## Hirip3 – HIRA-interacting protein 3, Mus musculus [Q8BLH7]

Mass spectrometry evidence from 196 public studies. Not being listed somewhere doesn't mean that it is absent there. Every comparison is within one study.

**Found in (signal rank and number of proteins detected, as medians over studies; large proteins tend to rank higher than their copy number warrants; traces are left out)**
  CGR8 cells — #770 of 6000 (1 study)
  B cells — #990 of 7500 (1 study)
  induced regulatory T cells — #1000 of 3800 (1 study)
  blood progenitor cells — #1700 of 8300 (1 study)
  BMA3.1A7 cells — #1400 of 5500 (1 study)
  cortical cultures — #760 of 1100 (1 study)
  bone marrow inflammatory monocytes — #1900 of 6700 (1 study)
  lymph node T cells — #1900 of 7000 (1 study)
  embryo head — #2000 of 7400 (1 study)
  embryo — #1800 of 5700 (1 study)
  LSK hematopoietic stem and progenitor cells — #950 of 1500 (1 study)
  ML-1 cells — #2000 of 7000 (1 study)
  MH22a cells — #2000 of 6300 (1 study)
  fetal liver HSPCs — #1600 of 3800 (1 study)
  Hoxb8-FL cells — #1300 of 2600 (1 study)
  posterior presomitic mesoderm — #2200 of 7400 (1 study)
  activated splenocytes — #1900 of 5000 (1 study)
  lung tumor — #1800 of 4400 (1 study)
  IMG microglial cells — #2400 of 7700 (2 studies, 1800 to 2900)
  T cells — #2200 of 6800 (2 studies, 1800 to 2600)
  embryonic stem cells — #1900 of 5000 (24 studies, middle half 1300 to 2600)
  somites — #2400 of 7500 (1 study)
  anterior presomitic mesoderm — #2400 of 7500 (1 study)
  CD8+ T cells — #2300 of 6700 (10 studies, middle half 1800 to 2400)
  NIH-3T3 cells — #2000 of 5300 (6 studies, 1200 to 2900)
  leukemia stem cells — #2200 of 6100 (2 studies, 2000 to 2400)
  pluripotent stem cells — #2300 of 7000 (1 study)
  B16-F10 cells — #2400 of 7400 (1 study)
  CLU177 cells — #1800 of 4100 (1 study)
  spermatocytes — #2500 of 7000 (1 study)
  AML cells — #2200 of 5600 (1 study)
  bone marrow pro/pre-B cells — #1900 of 4200 (1 study)
  spinal cord neural stem cells — #2200 of 5400 (1 study)
  J774A.1 cells — #2300 of 5900 (1 study)
  head — #2300 of 5800 (1 study)
  gastruloids — #2300 of 5000 (1 study)
  ovary — #2800 of 7900 (1 study)
  BV-2 cells — #2600 of 6200 (3 studies, 1500 to 5000)
  immortalized bone marrow-derived macrophages — #2200 of 4400 (5 studies, 2000 to 2300)
  Th2 cells — #2900 of 7200 (2 studies, 2300 to 3400)
  pre-B cells — #1900 of 3100 (1 study)
  round spermatids — #2700 of 6100 (2 studies, 2400 to 3000)
  KPK cells — #2100 of 3700 (1 study)
  cytotoxic T cells — #2800 of 6600 (5 studies, 2000 to 3600)
  hematopoietic progenitor cells — #2800 of 6600 (1 study)
  hepatoma cells — #3300 of 8600 (1 study)
  RAW264.7 cells — #2600 of 5300 (3 studies, 2300 to 3300)
  CD4+ T cells — #3100 of 7100 (5 studies, 2900 to 3500)
  neuroblastoma tumor — #3400 of 8200 (2 studies, 2800 to 3900)
  KP-1 cells — #2200 of 3600 (1 study)
  Ba/F3 cells — #2700 of 5300 (2 studies, 2000 to 3500)
  muscle stem cells — #3100 of 6900 (1 study)
  Pfa1 cells — #2400 of 4100 (1 study)
  late 1-cell embryo — #2700 of 5200 (2 studies, 2200 to 3200)
  intestinal organoids — #2800 of 5300 (2 studies, 2700 to 2900)
  neocortex — #2800 of 5100 (1 study)
  activated CD4+ T cells — #2600 of 4600 (2 studies, 2600 to 2700)
  thymus — #3400 of 7800 (3 studies, 2400 to 3600)
  cancer-associated fibroblasts — #2900 of 5500 (1 study)
  bone marrow monocytes — #2500 of 4100 (1 study)
  retina — #2900 of 5300 (4 studies, 820 to 3800)
  spinal cord stem cell cultures — #3500 of 7700 (1 study)
  E0771 cells — #3200 of 6000 (1 study)
  spermatogonia — #3200 of 5900 (2 studies, 3000 to 3300)
  pancreatic epithelial cells — #3000 of 5400 (1 study)
  activated B cells — #3700 of 7800 (2 studies, 2600 to 4800)
  mIMCD-3 cells — #3000 of 5100 (2 studies, 2700 to 3300)
  kidney medullary cells — #2700 of 4200 (1 study)
  bone marrow-derived macrophages — #3600 of 7100 (4 studies, 2600 to 5700)
  late 2-cell embryo — #3100 of 5200 (2 studies, 2600 to 3600)
  MEF cells — #3100 of 5100 (1 study)
  cardiac outflow tract — #3400 of 6200 (1 study)
  testis — #4000 of 8500 (4 studies, 3400 to 5300)
  MII oocytes — #3300 of 5200 (2 studies, 3000 to 3500)
  colon (Mus musculus with Citrobacter rodentium) — #3100 of 4700 (1 study)
  embryonic cerebral cortex — #3600 of 6200 (2 studies, 2300 to 4900)
  Hoxb8 progenitor cells — #3200 of 4800 (1 study)
  Th17 cells — #3600 of 6000 (1 study)
  embryonic fibroblasts — #3900 of 6800 (9 studies, middle half 2900 to 4100)
  colon epithelial cells — #4100 of 7700 (1 study)
  Hepa 1-6 cells — #3800 of 6100 (2 studies, 2500 to 5200)
  MutuDC cells — #3900 of 6400 (1 study)
  pancreatic cancer cells — #4300 of 7100 (1 study)
  mast cells — #4100 of 6600 (1 study)
  primary myoblasts — #4000 of 6000 (1 study)
  fibroblasts — #4800 of 7900 (1 study)
  spleen — #4900 of 8100 (4 studies, 4000 to 5800)
  cortical neurons — #4600 of 7000 (2 studies, 3500 to 5600)
  MIN6 cells — #5200 of 8300 (1 study)
  striatum — #6000 of 8800 (1 study)

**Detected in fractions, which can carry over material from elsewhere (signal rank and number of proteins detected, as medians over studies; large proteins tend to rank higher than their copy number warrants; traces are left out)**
  embryonic stem cells, mitotic chromosomes — #300 of 3100 (1 study)
  MC38 cells, culture medium — #500 of 1800 (1 study)
  embryonic stem cells, nucleus — #1000 of 6700 (1 study)
  embryonic stem cells, chromatin — #720 of 3400 (4 studies, 620 to 780)
  early differentiated embryonic stem cells, chromatin — #1100 of 4200 (1 study)
  epiblast stem cells, chromatin — #1100 of 4000 (1 study)
  bone marrow, cytoplasm — #1700 of 7300 (1 study)

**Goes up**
  LPS + IL-4 stimulation vs naive, in primary B cells from mouse lymph nodes, activated in culture: 4.1x (n=3)
  activated vs naive, in primary B cells from mouse lymph nodes: 3.9x (n=3)
  LPS and IL-4 (24 h) vs naive, in CD19+ B cells sorted from lymph nodes of adult C57BL/6 mice: 4x (n=3)
  anti-CD40 (40 h) vs naive, in B cells purified from lymph nodes of adult C57BL/6 mice: 4.9x (n=3)
  anti-CD40 + IL-4 (40 h) vs naive, in B cells purified from lymph nodes of adult C57BL/6 mice: 10x (n=3)
  anti-IgM (40 h) vs naive, in B cells purified from lymph nodes of adult C57BL/6 mice: 16x (n=3)
  anti-IgM + anti-CD40 (40 h) vs naive, in B cells purified from lymph nodes of adult C57BL/6 mice: 19x (n=3); this study has 2 more such comparisons
  Spg11 knockout vs wild type, both after LPS priming and intracellular LPS, in 20,000×g organelle pellet of bone marrow-derived macrophages from mice: 1.9x (n=4)
  CD3/CD28 stimulation for 48 h vs not stimulated, Foxk1 knockout, in CD8+ T cells from wild-type mice: 6.5x (n=4)
  day 3 vs day 0 of reprogramming, wild-type, in mouse embryonic fibroblasts and early iPSC colonies during reprogramming with Yamanaka factors: 2x (n=3)
  Lonp1 siRNA knockdown vs non-targeting siRNA, both in Clpp knockout cells, in immortalized mouse embryonic fibroblasts: quantified only in CLPP KO + LONP1 KD (n=3)
  24 h of epiblast-like cell induction vs untreated, in mouse embryonic stem cells (E14TG2a) differentiated towards epiblast-like cells: 1.5x (n=4)
  Kras G12D induction (doxycycline 24 h) vs uninduced, in RNA-crosslinked protein interface fraction (OOPS) of mouse iKras pancreatic ductal adenocarcinoma cells: 1.9x (n=6)
  LPS (6 h) vs untreated, in immortalized mouse macrophages (wild type): 2.5x (n=3)
  LPS (24 h) vs untreated, in MARCKS knockout cells, in immortalized mouse macrophages with CRISPR MARCKS knockout: 3.7x (n=3)
  p38a deletion (4-hydroxytamoxifen) vs ethanol vehicle, in mouse mammary tumour cells with a conditional p38a (Mapk14) allele, SILAC-labelled cultures: 4.1x (n=7)
  24 h activation with anti-CD3/CD28 vs resting, young mice, in naive CD4+ T cells purified from spleens of mice: 16x (n=3)
  postnatal day 15 vs day 10, in oocytes isolated from mouse ovaries: 2.4x (n=6)
  cerulein-induced acute pancreatitis vs sham, in pancreas of mice: 2x (n=6)
  Pkp2 conditional knockout vs control, in right ventricle of mice: 1.5x (n=5)
  activated (CD11a-positive) vs control (CD11a-negative) CD4+ T cells, in wild-type mice, in flow-sorted splenic CD4+ T cells from Plasmodium chabaudi-infected mice at day 6 of infection: quantified only in WT activated (n=3)
  activated (CD11a-positive) vs control (CD11a-negative) CD4+ T cells, in P2rx7 knockout mice, in flow-sorted splenic CD4+ T cells from Plasmodium chabaudi-infected mice at day 6 of infection: quantified only in P2rx7-/- activated (n=3)

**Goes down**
  Myc knockout vs control, in splenic follicular B cells from mice, sorted and activated in culture with anti-IgM and IL-4 for 24 h: 2.6x (n=3)
  rapamycin vs no rapamycin, both with anti-IgM + anti-CD40 + IL-4, in primary B cells from mouse lymph nodes, activated in culture: 2.1x (n=3)
  MYCi361 vs untreated, both activated, in primary B cells from mouse lymph nodes: 2x (n=3)
  TLR9 ligand added vs none, in wild-type B cells stimulated with anti-IgM and anti-CD40, in splenic CD23+ B cells from mice, purified and stimulated in vitro: 1.3x (n=4)
  TLR9 ligand added vs none, in Rock1 knockout B cells stimulated with anti-IgM and anti-CD40, in splenic CD23+ B cells from mice, purified and stimulated in vitro: 1.3x (n=4)
  quizartinib (24 h) vs untreated, in mouse Ba/F3 cells expressing FLT3-ITD with the insertion in the juxtamembrane domain: 1.6x (n=4)
  Beng50 vs untreated, wild-type cells, in cultured mouse cells with wild-type ZNG1: 1.5x (n=4)
  CYLD-deficient vs wild-type, day 3 of reprogramming, in mouse embryonic fibroblasts and early iPSC colonies during reprogramming with Yamanaka factors: 2.5x (n=3)
  CYLD-deficient vs wild-type, day 4 of reprogramming, in mouse embryonic fibroblasts and early iPSC colonies during reprogramming with Yamanaka factors: 1.9x (n=3)
  Clpp knockout vs control, both with non-targeting siRNA, in immortalized mouse embryonic fibroblasts: quantified only in control (n=3)
  Ctu1 knockout vs control, both with 50 nM rapamycin, in mouse EPP2 pancreatic cancer cells with doxycycline-induced Cas9: 1.6x (n=5)
  Elp3 knockout vs control, both with 50 nM rapamycin, in mouse EPP2 pancreatic cancer cells with doxycycline-induced Cas9: 2x (n=5)
  50 nM rapamycin (40 h) vs DMSO in Ctu1 knockout cells, in mouse EPP2 pancreatic cancer cells with doxycycline-induced Cas9: 1.6x (n=5)
  48 h vs 0 h, in mouse embryonic stem cell-derived gastruloids: 1.6x (n=3)
  72 h vs 0 h, in mouse embryonic stem cell-derived gastruloids: 1.8x (n=3)
  96 h vs 0 h, in mouse embryonic stem cell-derived gastruloids: 2.7x (n=3)
  120 h vs 0 h, in mouse embryonic stem cell-derived gastruloids: 2.1x (n=3)
  Mycobacterium tuberculosis infection (MOI 5, 24 h) vs uninfected, in J774.2 mouse macrophage cells: 2.2x (n=3)
  Slc33a1 knockout with empty vector vs Slc33a1 cDNA add-back, in Slc33a1 knockout KPK mouse lung cancer cells: 1.8x (n=3)
  Neisseria OMVs (50 µg/mL, 24 h) vs PBS, in mouse macrophages in culture: 1.6x (n=3)
  IgE and IL-4 vs untreated, in cultured primary mouse mast cells: 1.5x (n=4)
  IgE and IL-33 vs untreated, in cultured primary mouse mast cells: 2x (n=4)
  IgE, IL-4 and IL-33 vs untreated, in cultured primary mouse mast cells: 2.3x (n=4)
  osmotic stress (sucrose 450 mosm/L, 24 h) vs control medium, both Bpgm knockdown, in mouse embryonic fibroblast (MEF) cells: 1.6x (n=5)
  E15.5 vs E14, in neocortex lysate of CD-1 mice: 1.6x (n=3)
  valinomycin vs vehicle, in mouse NIH-3T3 fibroblasts: 1.8x (n=3)
  valinomycin with oleic acid vs valinomycin alone, in mouse NIH-3T3 fibroblasts: 2.5x (n=3)
  IFN-γ and LPS (24 h) vs untreated, in mouse RAW264.7 macrophage cell line: 4.4x (n=3, technical repeats)
  zygotene vs leptotene spermatocytes, in sorted male germ cells from mouse testis: 1.6x (n=3)
  4 weeks vs 1 week of age, in spleen of C57BL/6J mice: 1.9x (n=10)

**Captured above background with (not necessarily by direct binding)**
  EdU pulse vs DMSO control, harvested immediately, in streptavidin pull-downs of EdU-labelled DNA-bound proteins from murine polyomavirus-infected C57 mouse embryonic fibroblasts: quantified only in Pulse EdU (n=5)
  flow-sorted mitotic chromosomes vs mitotic lysate pellet, in mitotic lysate pellet of metaphase-arrested mouse E14Tg2a embryonic stem cells: 6.1x (n=3)
  wild-type Morc3-3xFLAG rescue pull-down vs untagged control pull-down, in anti-FLAG pull-downs from crosslinked chromatin of mouse embryonic stem cells: quantified only in Morc3 wt rescue (n=3)

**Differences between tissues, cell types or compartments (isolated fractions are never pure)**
  CD11b-high vs CD11b-low precursors, both from control mice, in Mus musculus bone marrow monocytes: 1.8x lower (n=4)
  BFP-positive vs reporter-negative cells, in FACS-sorted cells from mouse embryonic stem cell-derived gastruloids: 1.5x higher (n=3)
  nucleus vs cytosol, in mouse neural stem cells: 1.8x lower (n=4)

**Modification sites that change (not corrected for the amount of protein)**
  S106 phosphorylation (Q8BLH7): 5 min of epiblast-like cell induction vs untreated, in mouse embryonic stem cells (E14TG2a) differentiated towards epiblast-like cells: 4.4x lower (n=4)
  S106 phosphorylation (Q8BLH7): 72 h of epiblast-like cell induction vs untreated, in mouse embryonic stem cells (E14TG2a) differentiated towards epiblast-like cells: 4.2x lower (n=4)
  S106 phosphorylation (Q8BLH7): 4OHT induction of cRAF-ErT2 (2 h) vs non-induced, both with DMSO, in Erk1-knockout, Erk2-null mouse embryonic stem cells expressing analogue-sensitive Erk2 Q103A and inducible cRAF-ErT2: 1.9x lower (n=3)
  S106 phosphorylation (Q8BLH7): 1-NM-PP1 vs DMSO pretreatment, both with 4OHT induction, in Erk1-knockout, Erk2-null mouse embryonic stem cells expressing analogue-sensitive Erk2 Q103A and inducible cRAF-ErT2: 1.8x higher (n=3)
  S134 phosphorylation (Q8BLH7): day 3 vs day 1 after plating, wild-type Erk1, in mouse NIH3T3 cell clones stably expressing human Erk1: 1.9x higher (n=3)
  S134 phosphorylation (Q8BLH7): day 3 vs day 1 after plating, Erk1 R84H, in mouse NIH3T3 cell clones stably expressing human Erk1: 2.5x higher (n=3)
  S134 phosphorylation (Q8BLH7): Fgfr2 lacking exon 18 overexpression vs GFP, in mouse NMuMG mammary epithelial cells stably expressing the indicated construct: 1.9x lower (n=4)
  S134 phosphorylation (Q8BLH7): Fgfr2 lacking exon 18 vs full-length Fgfr2, in mouse NMuMG mammary epithelial cells stably expressing the indicated construct: 1.5x lower (n=4)
  S152 phosphorylation (Q8BLH7): TNF vs untreated, both insulin-stimulated, in mouse 3T3-L1 adipocytes differentiated in culture: 4.1x higher (n=4)
  S152 and/or S153 phosphorylation (Q8BLH7): JAK2 V617F vs wild-type JAK2, both untreated, in mouse Ba/F3 pro-B cells expressing JAK2: 3.4x higher (n=4)
  S152 and/or S153 phosphorylation (Q8BLH7): EPO vs untreated, wild-type JAK2, in mouse Ba/F3 pro-B cells expressing JAK2: 1.7x higher (n=4)
  S153 phosphorylation (Q8BLH7): HBSS starvation (1 h) vs fed DMEM, in ULK1-re-expressing cells, in ULK1/ULK2 double knockout mouse embryonic fibroblasts: 1.5x lower (n=5)
  S153 phosphorylation (Q8BLH7): Fgfr2 lacking exon 18 overexpression vs GFP, in mouse NMuMG mammary epithelial cells stably expressing the indicated construct: 1.9x lower (n=4)
  S163 phosphorylation (Q8BLH7): Ybx1 shRNA knockdown vs non-targeting shRNA, in mouse Ba/F3 pro-B cells expressing JAK2 V617F: 1.7x lower (n=4)
  S205 phosphorylation (Q8BLH7): day 3 vs day 1 after plating, Erk1 R84H, in mouse NIH3T3 cell clones stably expressing human Erk1: 9.4x higher (n=3)
  S205 phosphorylation (Q8BLH7): day 3 vs day 1 after plating, Erk1 R84S, in mouse NIH3T3 cell clones stably expressing human Erk1: 3.6x higher (n=3)
  S205 phosphorylation (Q8BLH7): BVD-523 vs no inhibitor, Erk1 R84S, day 3, in mouse NIH3T3 cell clones stably expressing human Erk1: 5.6x higher (n=3)
  S205 and/or S208 phosphorylation (Q8BLH7): Ybx1 shRNA knockdown vs non-targeting shRNA, in mouse Ba/F3 pro-B cells expressing JAK2 V617F: 1.8x higher (n=4)
  S207 phosphorylation (Q8BLH7): 30 min of epiblast-like cell induction vs untreated, in mouse embryonic stem cells (E14TG2a) differentiated towards epiblast-like cells: 5.5x lower (n=4)
  S208 phosphorylation (Q8BLH7): 72 h of epiblast-like cell induction vs untreated, in mouse embryonic stem cells (E14TG2a) differentiated towards epiblast-like cells: 3.8x higher (n=4)
  S208 phosphorylation (Q8BLH7): day 3 vs day 1 after plating, Erk1 R84H, in mouse NIH3T3 cell clones stably expressing human Erk1: 8.8x higher (n=3)
  S208 phosphorylation (Q8BLH7): BVD-523 vs no inhibitor, Erk1 R84S, day 3, in mouse NIH3T3 cell clones stably expressing human Erk1: 5.8x higher (n=3)
  S231 phosphorylation (Q8BLH7): TNF vs untreated, both insulin-stimulated, in mouse 3T3-L1 adipocytes differentiated in culture: 2.9x higher (n=4)
  S231 phosphorylation (Q8BLH7): dexamethasone vs untreated, both unstimulated, in mouse 3T3-L1 adipocytes differentiated in culture: 2x higher (n=4)
  S231 phosphorylation (Q8BLH7): TNF vs untreated, both unstimulated, in mouse 3T3-L1 adipocytes differentiated in culture: 2.1x higher (n=4)
  S231 and/or S234 phosphorylation (Q8BLH7): etoposide (0.5 µM, 4 h) vs untreated, in mouse embryonic stem cells grown in SILAC medium: 1.7x higher (n=2)
  S231 and/or S234 phosphorylation (Q8BLH7): Fgfr2 lacking exon 18 overexpression vs GFP, in mouse NMuMG mammary epithelial cells stably expressing the indicated construct: 1.5x lower (n=4)
  S234 phosphorylation (Q8BLH7): TNF vs untreated, both insulin-stimulated, in mouse 3T3-L1 adipocytes differentiated in culture: 3.2x higher (n=4)
  S238 phosphorylation (Q8BLH7): full-length Fgfr2 overexpression vs GFP, in mouse NMuMG mammary epithelial cells stably expressing the indicated construct: 2.1x lower (n=4)
  S281 phosphorylation (Q8BLH7): Ybx1 shRNA knockdown vs non-targeting shRNA, in mouse Ba/F3 pro-B cells expressing JAK2 V617F: 1.8x lower (n=4)
  S314 phosphorylation (Q8BLH7): Ybx1 shRNA knockdown vs non-targeting shRNA, in mouse Ba/F3 pro-B cells expressing JAK2 V617F: quantified only in Ybx1 knockdown (n=4)
  S331 phosphorylation (Q8BLH7): ruxolitinib and EPO vs EPO alone, wild-type JAK2, in mouse Ba/F3 pro-B cells expressing JAK2: 1.6x lower (n=4)
  S331 phosphorylation (Q8BLH7): Ybx1 shRNA knockdown vs non-targeting shRNA, in mouse Ba/F3 pro-B cells expressing JAK2 V617F: 1.8x higher (n=4)
  S339 phosphorylation (Q8BLH7): insulin (100 nM, 10 min) vs no insulin, in MPQ-treated cells, in mouse 3T3-L1 adipocytes differentiated in culture: 3.3x lower (n=4)
  S389 phosphorylation (Q8BLH7): 32 °C vs 37 °C, both in 350 mOsm/l medium, in quiescent primary lung fibroblasts from mice, grown to confluence in culture: 1.3x higher (n=2)
  S396 phosphorylation (Q8BLH7): Ybx1 shRNA knockdown vs non-targeting shRNA, in mouse Ba/F3 pro-B cells expressing JAK2 V617F: 1.9x higher (n=4)
  S396 phosphorylation (Q8BLH7): day 3 vs day 1 after plating, Erk1 R84H, in mouse NIH3T3 cell clones stably expressing human Erk1: 3.7x higher (n=3)
  S396 phosphorylation (Q8BLH7): Fgfr2 lacking exon 18 overexpression vs GFP, in mouse NMuMG mammary epithelial cells stably expressing the indicated construct: quantified only in GFP control (n=4)
  S451 phosphorylation (Q8BLH7): 4OHT induction of cRAF-ErT2 (2 h) vs non-induced, both with DMSO, in Erk1-knockout, Erk2-null mouse embryonic stem cells expressing analogue-sensitive Erk2 Q103A and inducible cRAF-ErT2: 1.9x lower (n=3)
  S575 phosphorylation (Q8BLH7): dexamethasone vs untreated, both insulin-stimulated, in mouse 3T3-L1 adipocytes differentiated in culture: 1.9x higher (n=4)
  S575 phosphorylation (Q8BLH7): TNF vs untreated, both insulin-stimulated, in mouse 3T3-L1 adipocytes differentiated in culture: 2.8x higher (n=4)
  S575 phosphorylation (Q8BLH7): dexamethasone vs untreated, both unstimulated, in mouse 3T3-L1 adipocytes differentiated in culture: 1.9x higher (n=4)
  S575 phosphorylation (Q8BLH7): TNF vs untreated, both unstimulated, in mouse 3T3-L1 adipocytes differentiated in culture: 2.4x higher (n=4)
  S575 phosphorylation (Q8BLH7): JAK2 V617F vs wild-type JAK2, both untreated, in mouse Ba/F3 pro-B cells expressing JAK2: 2.8x lower (n=4)
  S575 phosphorylation (Q8BLH7): EPO vs untreated, wild-type JAK2, in mouse Ba/F3 pro-B cells expressing JAK2: 3.7x lower (n=4)
  S575 phosphorylation (Q8BLH7): Dp1Tyb (three Dyrk1a copies) vs Dp1Tyb with Dyrk1a reduced to two copies, in embryonic hearts of E13.5 mice: 1.5x lower (n=5)
  S575 phosphorylation (Q8BLH7): 450 mOsm/l medium vs 350 mOsm/l control, both at 37 °C, in quiescent primary lung fibroblasts from mice, grown to confluence in culture: 1.4x lower (n=2)
  S575 phosphorylation (Q8BLH7): 32 °C vs 37 °C, both in 350 mOsm/l medium, in quiescent primary lung fibroblasts from mice, grown to confluence in culture: 1.5x lower (n=2)
  S596 and/or S600 phosphorylation (Q8BLH7): JAK2 V617F vs wild-type JAK2, both untreated, in mouse Ba/F3 pro-B cells expressing JAK2: quantified only in WT untreated (n=4)
  S80 phosphorylation (Q8BLH7): insulin (100 nM, 10 min) vs no insulin, in control cells, in mouse 3T3-L1 adipocytes differentiated in culture: 2x higher (n=6)
  S80 phosphorylation (Q8BLH7): insulin (100 nM, 10 min) vs no insulin, in dexamethasone-treated cells, in mouse 3T3-L1 adipocytes differentiated in culture: 2.2x higher (n=4)
  S80 phosphorylation (Q8BLH7): insulin (100 nM, 10 min) vs no insulin, in MPQ-treated cells, in mouse 3T3-L1 adipocytes differentiated in culture: 2.6x higher (n=4)
  S80 phosphorylation (Q8BLH7): dexamethasone vs untreated, both insulin-stimulated, in mouse 3T3-L1 adipocytes differentiated in culture: 1.7x higher (n=4); this study has 2 more such comparisons
  S80 phosphorylation (Q8BLH7): Ybx1 shRNA knockdown vs non-targeting shRNA, in mouse Ba/F3 pro-B cells expressing JAK2 V617F: 3.2x lower (n=4)
  S80 phosphorylation (Q8BLH7): HBSS starvation (1 h) vs fed DMEM, in ULK1-re-expressing cells, in ULK1/ULK2 double knockout mouse embryonic fibroblasts: 1.5x lower (n=5)
  S80 phosphorylation (Q8BLH7): 4OHT induction of cRAF-ErT2 (2 h) vs non-induced, both with DMSO, in Erk1-knockout, Erk2-null mouse embryonic stem cells expressing analogue-sensitive Erk2 Q103A and inducible cRAF-ErT2: 1.6x higher (n=3)
  S85 phosphorylation (Q8BLH7): chronic insulin vs untreated, both insulin-stimulated, in mouse 3T3-L1 adipocytes differentiated in culture: 2.8x lower (n=4)
  S85 phosphorylation (Q8BLH7): dexamethasone vs untreated, both insulin-stimulated, in mouse 3T3-L1 adipocytes differentiated in culture: 1.5x higher (n=4)
  S96 phosphorylation (Q8BLH7): ruxolitinib and EPO vs EPO alone, wild-type JAK2, in mouse Ba/F3 pro-B cells expressing JAK2: quantified only in WT EPO (n=4)
  S96 phosphorylation (Q8BLH7): Ybx1 shRNA knockdown vs non-targeting shRNA, in mouse Ba/F3 pro-B cells expressing JAK2 V617F: 1.6x higher (n=4)
  S96 phosphorylation (Q8BLH7): 24 h of epiblast-like cell induction vs untreated, in mouse embryonic stem cells (E14TG2a) differentiated towards epiblast-like cells: 7.5x higher (n=4)
  S96 phosphorylation (Q8BLH7): 4OHT induction of cRAF-ErT2 (2 h) vs non-induced, both with DMSO, in Erk1-knockout, Erk2-null mouse embryonic stem cells expressing analogue-sensitive Erk2 Q103A and inducible cRAF-ErT2: 1.3x higher (n=3)
  S96 phosphorylation (Q8BLH7): p38a deletion (4-hydroxytamoxifen) vs ethanol vehicle, in mouse mammary tumour cells with a conditional p38a (Mapk14) allele, SILAC-labelled cultures, phosphopeptide-enriched: 3.8x lower (n=7)
  T135 phosphorylation (Q8BLH7): day 3 vs day 1 after plating, Erk1 R84H, in mouse NIH3T3 cell clones stably expressing human Erk1: 3.7x higher (n=3)
  T141 phosphorylation (Q8BLH7): chronic insulin vs untreated, both insulin-stimulated, in mouse 3T3-L1 adipocytes differentiated in culture: 2x higher (n=4)
  T141 phosphorylation (Q8BLH7): BVD-523 vs no inhibitor, wild-type Erk1, day 3, in mouse NIH3T3 cell clones stably expressing human Erk1: 3x lower (n=3)
  T167 phosphorylation (Q8BLH7): Ybx1 shRNA knockdown vs non-targeting shRNA, in mouse Ba/F3 pro-B cells expressing JAK2 V617F: 1.7x lower (n=4)
  T167 phosphorylation (Q8BLH7): Fgfr2 lacking exon 18 overexpression vs GFP, in mouse NMuMG mammary epithelial cells stably expressing the indicated construct: 1.6x lower (n=4)
  T391 phosphorylation (Q8BLH7): TNF vs untreated, both unstimulated, in mouse 3T3-L1 adipocytes differentiated in culture: 6x higher (n=4)